CLIC1 (Chloride intracellular channel protein) in Felis catus [M3WNY6]

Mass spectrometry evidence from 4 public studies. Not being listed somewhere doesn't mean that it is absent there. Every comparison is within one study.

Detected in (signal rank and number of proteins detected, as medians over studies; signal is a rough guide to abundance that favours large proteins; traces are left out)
* blood serum; no. 410 of 1600 (1 study)
* renal cortex; no. 580 of 2600 (1 study)
* renal medulla; no. 570 of 2400 (1 study)
* oocytes; no. 930 of 3200 (1 study)
* connective tissue; no. 800 of 1800 (1 study)